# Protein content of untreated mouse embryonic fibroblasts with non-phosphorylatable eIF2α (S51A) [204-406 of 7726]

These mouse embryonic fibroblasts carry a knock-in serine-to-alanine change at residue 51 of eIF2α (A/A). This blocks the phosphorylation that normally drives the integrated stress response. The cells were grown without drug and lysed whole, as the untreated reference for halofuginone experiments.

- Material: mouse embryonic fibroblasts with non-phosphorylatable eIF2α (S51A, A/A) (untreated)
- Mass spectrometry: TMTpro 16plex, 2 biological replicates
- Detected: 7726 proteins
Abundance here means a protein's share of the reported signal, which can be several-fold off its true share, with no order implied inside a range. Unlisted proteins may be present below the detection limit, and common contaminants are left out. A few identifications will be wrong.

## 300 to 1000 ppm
Gene	Protein
Acaca	Acetyl-CoA carboxylase 1
Aco2	Aconitate hydratase, mitochondrial
Aimp1	Aminoacyl tRNA synthase complex-interacting multifunctional protein 1
Akap12	A-kinase anchor protein 12
Akr1b1	Aldo-keto reductase family 1 member B1
Aldh18a1	Delta-1-pyrroline-5-carboxylate synthase
Aldh2	Aldehyde dehydrogenase, mitochondrial
Ap2a2	AP-2 complex subunit alpha-2
Arcn1	Coatomer subunit delta
Arf1/Arf3	ADP-ribosylation factor 1
Birc6	Dual E2 ubiquitin-conjugating enzyme/E3 ubiquitin-protein ligase BIRC6
Cacybp	Calcyclin-binding protein
Calm3/Calm2/Calm1/…	Calmodulin-3
Calu	Calumenin
Cap1	Adenylyl cyclase-associated protein 1
Capn2	Calpain-2 catalytic subunit
Caprin1	Caprin-1
Capzb	F-actin-capping protein subunit beta
Cars1	Cysteine--tRNA ligase, cytoplasmic
Ckap4	Cytoskeleton-associated protein 4
Clic1	Chloride intracellular channel protein 1
Clip1	CAP-Gly domain-containing linker protein 1
Cnn3	Calponin-3
Cnot1	CCR4-NOT transcription complex subunit 1
Col12a1	Collagen alpha-1(XII) chain
Col1a2	Collagen alpha-2(I) chain
Copb2	Coatomer subunit beta'
Copg1	Coatomer subunit gamma-1
Ctnna1	Catenin alpha-1
Cul1	Cullin-1
Cul4b	Cullin-4B
Dars1	Aspartate--tRNA ligase, cytoplasmic
Dctn1	Dynactin subunit 1
Ddx1	ATP-dependent RNA helicase DDX1
Ddx46	Probable ATP-dependent RNA helicase DDX46
Dnajc7	DnaJ homolog subfamily C member 7
Dst	Dystonin
Eea1	Early endosome antigen 1
Eef1b	Elongation factor 1-beta
Ehd1	EH domain-containing protein 1
Eif2a	Eukaryotic translation initiation factor 2A
Eif2s2	Eukaryotic translation initiation factor 2 subunit 2
Eif2s3x/Eif2s3y	Eukaryotic translation initiation factor 2 subunit 3, X-linked
Eif3c	Eukaryotic translation initiation factor 3 subunit C
Eif3d	Eukaryotic translation initiation factor 3 subunit D
Eif3l	Eukaryotic translation initiation factor 3 subunit L
Eif4g2	Eukaryotic translation initiation factor 4 gamma 2
Eif5	Eukaryotic translation initiation factor 5
Eif5a	Eukaryotic translation initiation factor 5A-1
Epb41l2	Band 4.1-like protein 2
Etf1	Eukaryotic peptide chain release factor subunit 1
Fabp5	Fatty acid-binding protein 5
Fermt2	Fermitin family homolog 2
Fkbp4	Peptidyl-prolyl cis-trans isomerase FKBP4
Fubp1	Far upstream element-binding protein 1
Fus	RNA-binding protein FUS
Fxr1	RNA-binding protein FXR1
G6pdx	Glucose-6-phosphate 1-dehydrogenase X
Ganab	Neutral alpha-glucosidase AB
Gars1	Glycine--tRNA ligase
Glud1	Glutamate dehydrogenase 1, mitochondrial
Golgb1	Golgin B1
Got2	Aspartate aminotransferase, mitochondrial
Gsn	Gelsolin
Gspt1	Eukaryotic peptide chain release factor GTP-binding subunit ERF3A
Gvin1	Interferon-induced very large GTPase 1
H3-5/H3-3a	Histone H3.3C
Hadha	Trifunctional enzyme subunit alpha, mitochondrial
Heatr1	HEAT repeat-containing protein 1
Hnrnpa1	Heterogeneous nuclear ribonucleoprotein A1
Hnrnpab	Heterogeneous nuclear ribonucleoprotein A/B
Hnrnpf	Heterogeneous nuclear ribonucleoprotein F
Hnrnph1	Heterogeneous nuclear ribonucleoprotein H
Hnrnpr	Heterogeneous nuclear ribonucleoprotein Q
Hspa4l	Heat shock 70 kDa protein 4L
Hspe1	10 kDa heat shock protein, mitochondrial
Hspg2	Basement membrane-specific heparan sulfate proteoglycan core protein
Huwe1	E3 ubiquitin-protein ligase HUWE1
Ide	Insulin-degrading enzyme
Idh2	Isocitrate dehydrogenase [NADP], mitochondrial
Immt	MICOS complex subunit MIC60
Ipo7	Importin-7
Itgb1	Integrin beta-1
Khsrp	Far upstream element-binding protein 2
Kif5b	Kinesin-1 heavy chain
Kpna2	Importin subunit alpha-1
Lap3	Cytosol aminopeptidase
Lig1	DNA ligase 1
Lrp1	Prolow-density lipoprotein receptor-related protein 1
Matr3	Matrin-3
Mcm2	DNA replication licensing factor MCM2
Mcm3	DNA replication licensing factor MCM3
Mcm4	DNA replication licensing factor MCM4
Mcm5	DNA replication licensing factor MCM5
Mcm6	DNA replication licensing factor MCM6
Mcm7	DNA replication licensing factor MCM7
Mdn1	Midasin
Mthfd1l	Monofunctional C1-tetrahydrofolate synthase, mitochondrial
Myl12a	Myosin, light chain 12A, regulatory, non-sarcomeric
Myl6	Myosin light polypeptide 6
Nap1l1	Nucleosome assembly protein 1-like 1
Nars1	Asparagine--tRNA ligase, cytoplasmic
Nasp	Nuclear autoantigenic sperm protein
Ncapd2	Condensin complex subunit 1
Nedd4	E3 ubiquitin-protein ligase NEDD4
Nono	Non-POU domain-containing octamer-binding protein
Nsun2	RNA cytosine C(5)-methyltransferase NSUN2
Nup205	Nucleoporin 205
Nup93	Nuclear pore complex protein Nup93
Oat	Ornithine aminotransferase, mitochondrial
Ola1	Obg-like ATPase 1
P4ha1	Prolyl 4-hydroxylase subunit alpha-1
Paics	Bifunctional phosphoribosylaminoimidazole carboxylase/phosphoribosylaminoimidazole succinocarboxamide synthetase
Parp1	Poly [ADP-ribose] polymerase 1
Pcna	Proliferating cell nuclear antigen
Pdcd11	Protein RRP5 homolog
Pdlim5	PDZ and LIM domain protein 5
Pds5b	Sister chromatid cohesion protein PDS5 homolog B
Pfas	Phosphoribosylformylglycinamidine synthase
Pfn1	Profilin-1
Pgam1	Phosphoglycerate mutase 1
Pgd	6-phosphogluconate dehydrogenase, decarboxylating
Pitrm1	Presequence protease, mitochondrial
Pls3	Plastin-3
Polr2a	DNA-directed RNA polymerase II subunit RPB1
Por	NADPH--cytochrome P450 reductase
Ppa1	Inorganic pyrophosphatase
Ppib	Peptidyl-prolyl cis-trans isomerase B
Ppp1ca	Serine/threonine-protein phosphatase PP1-alpha catalytic subunit
Ppp2r1a	Serine/threonine-protein phosphatase 2A 65 kDa regulatory subunit A alpha isoform
Prrc2c	Protein PRRC2C
Psap	Prosaposin
Psat1	Phosphoserine aminotransferase
Psmc1	26S proteasome regulatory subunit 4
Psmc2	26S proteasome regulatory subunit 7
Psmc4	26S proteasome regulatory subunit 6B
Psmc5	26S proteasome regulatory subunit 8
Psmd11	26S proteasome non-ATPase regulatory subunit 11
Psmd12	26S proteasome non-ATPase regulatory subunit 12
Psmd3	26S proteasome non-ATPase regulatory subunit 3
Psmd6	26S proteasome non-ATPase regulatory subunit 6
Psme1	Proteasome activator complex subunit 1
Ptbp1	Polypyrimidine tract-binding protein 1
Rab1a	small monomeric GTPase
Rab7a	Ras-related protein Rab-7a
Rnh1	Ribonuclease inhibitor
Rpl10/Rpl10l	Large ribosomal subunit protein uL16
Rpl10a	Large ribosomal subunit protein uL1
Rpl13a	Large ribosomal subunit protein uL13
Rpl15	Large ribosomal subunit protein eL15
Rpl17	Large ribosomal subunit protein uL22
Rpl23	Large ribosomal subunit protein uL14
Rpl23a	Large ribosomal subunit protein uL23
Rpl6	Large ribosomal subunit protein eL6
Rpl7a	Large ribosomal subunit protein eL8
Rplp2	Large ribosomal subunit protein P2
Rpn1	Dolichyl-diphosphooligosaccharide--protein glycosyltransferase subunit 1
Rps12	Small ribosomal subunit protein eS12
Rps13	Small ribosomal subunit protein uS15
Rps15	Small ribosomal subunit protein uS19
Rps5	Small ribosomal subunit protein uS7
Rps8	Small ribosomal subunit protein eS8
Rps9	Small ribosomal subunit protein uS4
Rrbp1	Ribosome-binding protein 1
Rrm1	Ribonucleoside-diphosphate reductase large subunit
Rtcb	RNA-splicing ligase RtcB homolog
Ruvbl1	RuvB-like 1
Ruvbl2	RuvB-like 2
S100a11	Protein S100-A11
Sars1	Serine--tRNA ligase, cytoplasmic
Sec31a	Protein transport protein Sec31A
Serpinb6	Serpin B6
Sf3b1	Splicing factor 3B subunit 1
Sf3b2	Splicing factor 3B subunit 2
Sf3b3	Splicing factor 3B subunit 3
Shmt2	Serine hydroxymethyltransferase, mitochondrial
Slc25a24	Mitochondrial adenyl nucleotide antiporter SLC25A24
Slc25a3	Solute carrier family 25 member 3
Slc25a5	ADP/ATP translocase 2
Ssb	Lupus La protein homolog
Strap	Serine-threonine kinase receptor-associated protein
Tfrc	Transferrin receptor protein 1
Thop1	Thimet oligopeptidase
Tjp1	Zona occludens protein 1
Tnpo1	Transportin-1
Tp53	Cellular tumor antigen p53
Tpi1	Triosephosphate isomerase
Tpp2	Tripeptidyl-peptidase 2
Trim28	Transcription intermediary factor 1-beta
Trrap	Transformation/transcription domain-associated protein
Tufm	Elongation factor Tu, mitochondrial
Txndc5	Thioredoxin domain-containing protein 5
Ugdh	UDP-glucose 6-dehydrogenase
Uggt1	UDP-glucose:glycoprotein glucosyltransferase 1
Upf1	Regulator of nonsense transcripts 1
Usp9x	Ubiquitin carboxyl-terminal hydrolase 9X
Utp20	Small subunit processome component 20 homolog
Utrn	Utrophin
Vdac1	Non-selective voltage-gated ion channel VDAC1
Xpo1	Exportin-1
Xpo5	Exportin-5
Yars1	Tyrosine--tRNA ligase, cytoplasmic
Ywhaq	14-3-3 protein theta